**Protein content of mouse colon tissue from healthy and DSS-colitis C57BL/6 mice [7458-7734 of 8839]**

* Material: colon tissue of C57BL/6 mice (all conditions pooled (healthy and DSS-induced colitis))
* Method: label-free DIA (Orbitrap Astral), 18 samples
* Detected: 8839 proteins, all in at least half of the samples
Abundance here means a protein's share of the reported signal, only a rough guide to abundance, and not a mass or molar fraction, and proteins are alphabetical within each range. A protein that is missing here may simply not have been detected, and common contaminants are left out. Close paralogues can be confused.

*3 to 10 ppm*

| Gene | Protein id | Protein name |
| --- | --- | --- |
| A4gnt | Q14BT6 | Alpha-1,4-N-acetylglucosaminyltransferase |
| Abca7 | Q91V24 | ATP-binding cassette sub-family A member 7 |
| Ache | P21836 | Acetylcholinesterase |
| Acvr1b | Q61271 | Activin receptor type-1B |
| Adam15 | O88839 | Disintegrin and metalloproteinase domain-containing protein 15 |
| Adat2 | Q6P6J0 | tRNA-specific adenosine deaminase 2 |
| Adss1 | P28650 | Adenylosuccinate synthetase isozyme 1 |
| Ankib1 | Q6ZPS6 | Ankyrin repeat and IBR domain-containing protein 1 |
| Ankrd40 | Q5SUE8 | Ankyrin repeat domain-containing protein 40 |
| Ankrd49 | Q8VE42 | Ankyrin repeat domain-containing protein 49 |
| Ap3m2 | Q8R2R9 | AP-3 complex subunit mu-2 |
| Arap2 | Q8BZ05 | Arf-GAP with Rho-GAP domain, ANK repeat and PH domain-containing protein 2 |
| Ark2n | Q8BH50 | Protein ARK2N |
| Arl15 | Q8BGR6 | ADP-ribosylation factor-like protein 15 |
| Atg13 | Q91YI1 | Autophagy-related protein 13 |
| Atxn1 | P54254 | Ataxin-1 |
| Aven | Q9D9K3 | Cell death regulator Aven |
| B3GNT2 | Q9Z222 | N-acetyllactosaminide beta-1,3-N-acetylglucosaminyltransferase 2 |
| Bach1 | P97302 | Transcription regulator protein BACH1 |
| Bag4 | Q8CI61 | BAG family molecular chaperone regulator 4 |
| Bmpr1a | P36895 | Bone morphogenetic protein receptor type-1A |
| Brms1 | Q99N20 | Breast cancer metastasis-suppressor 1 homolog |
| C2cd6 | A0A5F8MPU3 | Cation channel sperm-associated targeting subunit tau |
| C9orf72 | Q6DFW0 | Guanine nucleotide exchange factor C9orf72 homolog |
| Ca5b | Q9QZA0 | Carbonic anhydrase 5B, mitochondrial |
| Caap1 | Q8VDY9 | Caspase activity and apoptosis inhibitor 1 |
| Camkmt | Q3U2J5 | Calmodulin-lysine N-methyltransferase |
| Camlg | P49070 | Guided entry of tail-anchored proteins factor CAMLG |
| Camsap2 | Q8C1B1 | Calmodulin-regulated spectrin-associated protein 2 |
| Casp12 | O08736 | Caspase-12 |
| Cblb | Q3TTA7 | E3 ubiquitin-protein ligase CBL-B |
| Cblc | Q80XL1 | E3 ubiquitin-protein ligase CBL-C |
| Ccna2 | P51943 | Cyclin-A2 |
| Ccnb1 | P24860 | G2/mitotic-specific cyclin-B1 |
| Ccnt1 | Q9QWV9 | Cyclin-T1 |
| Cdc42ep5 | Q9Z0X0 | Cdc42 effector protein 5 |
| Cebpb | P28033 | CCAAT/enhancer-binding protein beta |
| Cep41 | Q99NF3 | Centrosomal protein of 41 kDa |
| Ces1e | Q64176 | Carboxylesterase 1E |
| Cfap418 | Q3UJP5 | Cilia- and flagella-associated protein 418 |
| Cfp | P11680 | Properdin |
| Clec6a | Q9JKF4 | C-type lectin domain family 6 member A |
| Clmp | Q8R373 | CXADR-like membrane protein |
| Cln3 | Q61124 | Battenin |
| Cnot6l | Q8VEG6 | CCR4-NOT transcription complex subunit 6-like |
| Coa8 | Q9CQW7 | Cytochrome c oxidase assembly factor 8 |
| Coil | Q5SU73 | Coilin |
| Col28a1 | Q2UY11 | Collagen alpha-1(XXVIII) chain |
| Cplx2 | P84086 | Complexin-2 |
| Cptp | Q8BS40 | Ceramide-1-phosphate transfer protein |
| Crtc3 | Q91X84 | CREB-regulated transcription coactivator 3 |
| Cyb5r4 | Q3TDX8 | Cytochrome b5 reductase 4 |
| Daxx | O35613 | Death domain-associated protein 6 |
| Ddhd1 | Q80YA3 | Phospholipase DDHD1 |
| Defa20 | Q45VN2 | Alpha-defensin 20 |
| Dennd1b | Q3U1T9 | DENN domain-containing protein 1B |
| Desi1 | Q9CQT7 | Desumoylating isopeptidase 1 |
| Dgkq | Q6P5E8 | Diacylglycerol kinase theta |
| Dhrsx | Q8VBZ0 | Polyprenol dehydrogenase |
| Dmac2 | Q9D7K5 | Distal membrane-arm assembly complex protein 2 |
| Dmxl2 | Q8BPN8 | DmX-like protein 2 |
| Dnajc14 | Q921R4 | DnaJ homolog subfamily C member 14 |
| Dqx1 | Q924H9 | ATP-dependent RNA helicase homolog DQX1 |
| Drosha | Q5HZJ0 | Ribonuclease 3 |
| Dvl2 | Q60838 | Segment polarity protein dishevelled homolog DVL-2 |
| Efcab14 | Q8BGQ6 | EF-hand calcium-binding domain-containing protein 14 |
| Eif4enif1 | Q9EST3 | Eukaryotic translation initiation factor 4E transporter |
| Entpd7 | Q3TCT4 | Ectonucleoside triphosphate diphosphohydrolase 7 |
| Epha2 | Q03145 | Ephrin type-A receptor 2 |
| Ercc1 | P07903 | DNA excision repair protein ERCC-1 |
| Etv3 | Q8R4Z4 | ETS translocation variant 3 |
| Exd2 | Q8VEG4 | Exonuclease 3'-5' domain-containing protein 2 |
| Ezh2 | Q61188 | Histone-lysine N-methyltransferase EZH2 |
| Fam83f | Q3UKU4 | Protein FAM83F |
| Fas | P25446 | Tumor necrosis factor receptor superfamily member 6 |
| Fastkd1 | Q6DI86 | FAST kinase domain-containing protein 1, mitochondrial |
| Fem1b | Q9Z2G0 | Protein fem-1 homolog B |
| Fhip1a | Q505K2 | FHF complex subunit HOOK-interacting protein 1A |
| Flcn | Q8QZS3 | Folliculin |
| Fsaf1 | Q8CIL4 | 40S small subunit processome assembly factor 1 |
| Ftsj1 | Q8CBC7 | tRNA (cytidine(32)/guanosine(34)-2'-O)-methyltransferase |
| Fzr1 | Q9R1K5 | Fizzy-related protein homolog |
| Gabpb2 | P81069 | GA-binding protein subunit beta-2 |
| Gfra1 | P97785 | GDNF family receptor alpha-1 |
| Gimap9 | G3X987 | GTPase IMAP family member 9 |
| Gins1 | Q9CZ15 | DNA replication complex GINS protein PSF1 |
| Gle1 | Q8R322 | mRNA export factor GLE1 |
| Golm2 | Q6P2L7 | Protein GOLM2 |
| Gpat3 | Q8C0N2 | Glycerol-3-phosphate acyltransferase 3 |
| Gpsm1 | Q6IR34 | G-protein-signaling modulator 1 |
| Grap2 | O89100 | GRB2-related adaptor protein 2 |
| Gtf2h4 | O70422 | General transcription factor IIH subunit 4 |
| Gtpbp2 | Q3UJK4 | GTP-binding protein 2 |
| Hdac10 | Q6P3E7 | Polyamine deacetylase HDAC10 |
| Hirip3 | Q8BLH7 | HIRA-interacting protein 3 |
| Hmg20b | Q9Z104 | SWI/SNF-related matrix-associated actin-dependent regulator of chromatin subfamily E member 1-related |
| Hmga2 | P52927 | High mobility group protein HMGI-C |
| Hsd17b6 | Q9R092 | 17-beta-hydroxysteroid dehydrogenase type 6 |
| Hspbap1 | Q8BK58 | HSPB1-associated protein 1 |
| Hus1 | Q8BQY8 | Checkpoint protein HUS1 |
| Ifrd1 | P19182 | Interferon-related developmental regulator 1 |
| Igfals | P70389 | Insulin-like growth factor-binding protein complex acid labile subunit |
| Ikbke | Q9R0T8 | Inhibitor of nuclear factor kappa-B kinase subunit epsilon |
| Itprip | Q3TNL8 | Inositol 1,4,5-trisphosphate receptor-interacting protein |
| Jade3 | Q6IE82 | Protein Jade-3 |
| Kbtbd2 | G3X9X1 | Kelch repeat and BTB domain-containing protein 2 |
| Kcnk1 | O08581 | Potassium channel subfamily K member 1 |
| Kif11 | Q6P9P6 | Kinesin-like protein KIF11 |
| Kif16b | B1AVY7 | Kinesin-like protein KIF16B |
| Kif3a | P28741 | Kinesin-like protein KIF3A |
| Klf5 | Q9Z0Z7 | Krueppel-like factor 5 |
| Klhl42 | Q8BFQ9 | Kelch-like protein 42 |
| Klkb1 | P26262 | Plasma kallikrein |
| Kmt2d | Q6PDK2 | Histone-lysine N-methyltransferase 2D |
| L3mbtl3 | Q8BLB7 | Lethal(3)malignant brain tumor-like protein 3 |
| Lhfpl6 | Q8BM86 | LHFPL tetraspan subfamily member 6 protein |
| Lifr | P42703 | Leukemia inhibitory factor receptor |
| Lipt1 | Q8VCM4 | Lipoyl amidotransferase LIPT1, mitochondrial |
| Lman2l | P59481 | VIP36-like protein |
| Lrig1 | P70193 | Leucine-rich repeats and immunoglobulin-like domains protein 1 |
| Lrrc41 | Q8K1C9 | Leucine-rich repeat-containing protein 41 |
| Lrrn4cl | Q3TYX2 | LRRN4 C-terminal-like protein |
| Lyrm7 | Q9DA03 | Complex III assembly factor LYRM7 |
| Lztr1 | Q9CQ33 | Leucine-zipper-like transcriptional regulator 1 |
| Lzts2 | Q91YU6 | Leucine zipper putative tumor suppressor 2 |
| Malsu1 | Q9CWV0 | Mitochondrial assembly of ribosomal large subunit protein 1 |
| Mamdc2 | Q8CG85 | MAM domain-containing protein 2 |
| Man2a2 | Q8BRK9 | Alpha-mannosidase 2x |
| Map3k6 | Q9WTR2 | Mitogen-activated protein kinase kinase kinase 6 |
| Maz | P56671 | Myc-associated zinc finger protein |
| Mbtd1 | Q6P5G3 | MBT domain-containing protein 1 |
| Mcf2l | Q64096 | Guanine nucleotide exchange factor DBS |
| Mcpt4 | P21812 | Mast cell protease 4 |
| Med10 | Q9CXU0 | Mediator of RNA polymerase II transcription subunit 10 |
| Med20 | Q9R0X0 | Mediator of RNA polymerase II transcription subunit 20 |
| Med9 | Q8VCS6 | Mediator of RNA polymerase II transcription subunit 9 |
| Mettl17 | Q3U2U7 | Ribosome assembly protein METTL17, mitochondrial |
| Mfsd1 | Q9DC37 | Lysosomal dipeptide transporter MFSD1 |
| Mgrn1 | Q9D074 | E3 ubiquitin-protein ligase MGRN1 |
| Mkln1 | O89050 | Muskelin |
| Mlx | O08609 | Max-like protein X |
| Mmtag2 | Q99LX5 | Multiple myeloma tumor-associated protein 2 homolog |
| Mterf4 | Q8BVN4 | Transcription termination factor 4, mitochondrial |
| Mtfmt | Q9D799 | Methionyl-tRNA formyltransferase, mitochondrial |
| Mttp | O08601 | Microsomal triglyceride transfer protein large subunit |
| N4bp1 | Q6A037 | NEDD4-binding protein 1 |
| Ncoa1 | P70365 | Nuclear receptor coactivator 1 |
| Ncs1 | Q8BNY6 | Neuronal calcium sensor 1 |
| Ndor1 | A2AI05 | NADPH-dependent diflavin oxidoreductase 1 |
| Nepro | Q8R2U2 | Nucleolus and neural progenitor protein |
| Nr2c2 | P49117 | Nuclear receptor subfamily 2 group C member 2 |
| Nrip2 | Q9JHR9 | Nuclear receptor-interacting protein 2 |
| Nsmce1 | Q9D720 | Non-structural maintenance of chromosomes element 1 homolog |
| Nsmce3 | Q9CPR8 | Non-structural maintenance of chromosomes element 3 homolog |
| Nudt13 | Q8JZU0 | NAD(P)H pyrophosphatase NUDT13, mitochondrial |
| Nudt18 | Q3U2V3 | 8-oxo-dGDP phosphatase NUDT18 |
| Nup42 | Q8CIC2 | Nucleoporin NUP42 |
| Orai1 | Q8BWG9 | Calcium release-activated calcium channel protein 1 |
| Orc3 | Q9JK30 | Origin recognition complex subunit 3 |
| P2rx7 | Q9Z1M0 | P2X purinoceptor 7 |
| P3h4 | Q8K2B0 | Endoplasmic reticulum protein SC65 |
| Pamr1 | Q8BU25 | Inactive serine protease PAMR1 |
| Pan2 | Q8BGF7 | PAN2-PAN3 deadenylation complex catalytic subunit Pan2 |
| Pard6b | Q9JK83 | Partitioning defective 6 homolog beta |
| Pcsk5 | Q04592 | Proprotein convertase subtilisin/kexin type 5 |
| Pdyn | O35417 | Proenkephalin-B |
| Perp | Q9JK95 | p53 apoptosis effector related to PMP-22 |
| Pex10 | B1AUE5 | Peroxisome biogenesis factor 10 |
| Phc3 | Q8CHP6 | Polyhomeotic-like protein 3 |
| Phlda1 | Q62392 | Pleckstrin homology-like domain family A member 1 |
| Phospho1 | Q8R2H9 | Phosphoethanolamine/phosphocholine phosphatase |
| Pik3cb | Q8BTI9 | Phosphatidylinositol 4,5-bisphosphate 3-kinase catalytic subunit beta isoform |
| Pip5k1a | P70182 | Phosphatidylinositol 4-phosphate 5-kinase type-1 alpha |
| Pknox1 | O70477 | Homeobox protein PKNOX1 |
| Pla2g4f | Q50L41 | Cytosolic phospholipase A2 zeta |
| Pla2g6 | P97819 | 85/88 kDa calcium-independent phospholipase A2 |
| Plce1 | Q8K4S1 | 1-phosphatidylinositol 4,5-bisphosphate phosphodiesterase epsilon-1 |
| Plch2 | A2AP18 | 1-phosphatidylinositol 4,5-bisphosphate phosphodiesterase eta-2 |
| Polr3d | Q91WD1 | DNA-directed RNA polymerase III subunit RPC4 |
| Polrmt | Q8BKF1 | DNA-directed RNA polymerase, mitochondrial |
| Ppp6r2 | Q8R3Q2 | Serine/threonine-protein phosphatase 6 regulatory subunit 2 |
| Prelid1 | Q8R107 | PRELI domain-containing protein 1, mitochondrial |
| Prkab2 | Q6PAM0 | 5'-AMP-activated protein kinase subunit beta-2 |
| Prmt7 | Q922X9 | Protein arginine N-methyltransferase 7 |
| Pstpip1 | P97814 | Proline-serine-threonine phosphatase-interacting protein 1 |
| Ptprs | B0V2N1 | Receptor-type tyrosine-protein phosphatase S |
| Pyurf | Q9D1C3 | Protein preY, mitochondrial |
| Q3UE31 | Q3UE31 | Uncharacterized protein KIAA0930 homolog |
| Q5XFZ0 | Q5XFZ0 | UPF0711 protein C18orf21 homolog |
| Q9CQ90 | Q9CQ90 | Uncharacterized protein C9orf85 homolog |
| Q9CR55 | Q9CR55 | UPF0547 protein C16orf87 homolog |
| Rabl2 | E9Q9D5 | Rab-like protein 2A |
| Rarres2 | Q9DD06 | Retinoic acid receptor responder protein 2 |
| Rbm43 | Q99J64 | RNA-binding protein 43 |
| Rif1 | Q6PR54 | Telomere-associated protein RIF1 |
| Rin3 | P59729 | Ras and Rab interactor 3 |
| Riok2 | Q9CQS5 | Serine/threonine-protein kinase RIO2 |
| Rmnd1 | Q8CI78 | Required for meiotic nuclear division protein 1 homolog |
| Rnf149 | Q3U2C5 | E3 ubiquitin-protein ligase RNF149 |
| Rnf216 | P58283 | E3 ubiquitin-protein ligase RNF216 |
| Rnf41 | Q8BH75 | E3 ubiquitin-protein ligase NRDP1 |
| Robo2 | Q7TPD3 | Roundabout homolog 2 |
| Rps6kc1 | Q8BLK9 | Ribosomal protein S6 kinase delta-1 |
| Rreb1 | Q3UH06 | Ras-responsive element-binding protein 1 |
| S100g | P97816 | Protein S100-G |
| Scaf4 | Q7TSH6 | SR-related and CTD-associated factor 4 |
| Scarf2 | P59222 | Scavenger receptor class F member 2 |
| Sdad1 | Q80UZ2 | Protein SDA1 homolog |
| Sde2 | Q8K1J5 | Splicing regulator SDE2 |
| Selenon | D3Z2R5 | Selenoprotein N |
| Sergef | Q80YD6 | Secretion-regulating guanine nucleotide exchange factor |
| Sgip1 | Q8VD37 | SH3-containing GRB2-like protein 3-interacting protein 1 |
| Sh3bp2 | Q06649 | SH3 domain-binding protein 2 |
| Sh3bp4 | Q921I6 | SH3 domain-binding protein 4 |
| Shank2 | Q80Z38 | SH3 and multiple ankyrin repeat domains protein 2 |
| Sirt6 | P59941 | NAD-dependent protein deacylase sirtuin-6 |
| Sirt7 | Q8BKJ9 | NAD-dependent protein deacetylase sirtuin-7 |
| Slc10a5 | Q5PT54 | Sodium/bile acid cotransporter 5 |
| Slc20a1 | Q61609 | Sodium-dependent phosphate transporter 1 |
| Slco3a1 | Q8R3L5 | Solute carrier organic anion transporter family member 3A1 |
| Slfn1 | Q9Z0I7 | Schlafen family member 1 |
| Smagp | Q99KC7 | Small cell adhesion glycoprotein |
| Smcr8 | Q3UMB5 | Guanine nucleotide exchange protein SMCR8 |
| Smg7 | Q5RJH6 | Nonsense-mediated mRNA decay factor SMG7 |
| Srgap2 | Q91Z67 | SLIT-ROBO Rho GTPase-activating protein 2 |
| Ssna1 | Q9JJ94 | Microtubule nucleation factor SSNA1 |
| St3gal1 | P54751 | CMP-N-acetylneuraminate-beta-galactosamide-alpha-2,3-sialyltransferase 1 |
| Steap2 | Q8BWB6 | Metalloreductase STEAP2 |
| Stk16 | O88697 | Serine/threonine-protein kinase 16 |
| Sufu | Q9Z0P7 | Suppressor of fused homolog |
| Suv39h1 | O54864 | Histone-lysine N-methyltransferase SUV39H1 |
| Svep1 | A2AVA0 | Sushi, von Willebrand factor type A, EGF and pentraxin domain-containing protein 1 |
| Synpr | Q8BGN8 | Synaptoporin |
| Tafazzin | Q91WF0 | Tafazzin |
| Tbc1d7 | Q9D0K0 | TBC1 domain family member 7 |
| Tdg | P56581 | G/T mismatch-specific thymine DNA glycosylase |
| Tead3 | P70210 | Transcriptional enhancer factor TEF-5 |
| Tesk2 | Q8VCT9 | Dual specificity testis-specific protein kinase 2 |
| Tfb2m | Q3TL26 | Dimethyladenosine transferase 2, mitochondrial |
| Tgs1 | Q923W1 | Trimethylguanosine synthase |
| Timp2 | P25785 | Metalloproteinase inhibitor 2 |
| Tk2 | Q9R088 | Thymidine kinase 2, mitochondrial |
| Tlcd4 | Q8CGF5 | TLC domain-containing protein 4 |
| Tmc6 | Q7TN60 | Transmembrane channel-like protein 6 |
| Tmem161a | Q8VCA6 | Transmembrane protein 161A |
| Tmem175 | Q9CXY1 | Endosomal/lysosomal proton channel TMEM175 |
| Tmem242 | Q8VCR3 | Transmembrane protein 242 |
| Tmem68 | Q9D850 | DGAT1/2-independent enzyme synthesizing storage lipids |
| Tnfaip1 | O70479 | BTB/POZ domain-containing adapter for CUL3-mediated RhoA degradation protein 2 |
| Tnrc6a | Q3UHK8 | Trinucleotide repeat-containing gene 6A protein |
| Trim41 | Q5NCC3 | E3 ubiquitin-protein ligase TRIM41 |
| Trpm7 | Q923J1 | Transient receptor potential cation channel subfamily M member 7 |
| Ttc22 | Q8C159 | Tetratricopeptide repeat protein 22 |
| Ttc33 | Q9D6K7 | Tetratricopeptide repeat protein 33 |
| Tuft1 | O08970 | Tuftelin |
| Tulp3 | O88413 | Tubby-related protein 3 |
| Ubn2 | Q80WC1 | Ubinuclein-2 |
| Usp38 | Q8BW70 | Ubiquitin carboxyl-terminal hydrolase 38 |
| Vps37b | Q8R0J7 | Vacuolar protein sorting-associated protein 37B |
| Wdr73 | Q9CWR1 | Integrator complex assembly factor WDR73 |
| Wnk2 | Q3UH66 | Serine/threonine-protein kinase WNK2 |
| Wnk4 | Q80UE6 | Serine/threonine-protein kinase WNK4 |
| Xpr1 | Q9R031 | Solute carrier family 53 member 1 |
| Ybx2 | Q9Z2C8 | Y-box-binding protein 2 |
| Ydjc | Q14BV6 | Carbohydrate deacetylase |
| Zdhhc6 | Q9CPV7 | Palmitoyltransferase ZDHHC6 |
| Zfand5 | O88878 | AN1-type zinc finger protein 5 |
| Zfp36l2 | P23949 | mRNA decay activator protein ZFP36L2 |
| Zfyve1 | Q810J8 | Zinc finger FYVE domain-containing protein 1 |
| Zfyve21 | Q8VCM3 | Zinc finger FYVE domain-containing protein 21 |
| Zgpat | Q8VDM1 | Zinc finger CCCH-type with G patch domain-containing protein |
| Znf143 | O70230 | Zinc finger protein 143 |
| Znf346 | Q9R0B7 | Zinc finger protein 346 |
| Znf654 | Q9DAU9 | Zinc finger protein 654 |
| Znf703 | P0CL69 | Zinc finger protein 703 |
| Znf787 | Q8BIF9 | Zinc finger protein 787 |
| Zwilch | Q8R060 | Protein zwilch homolog |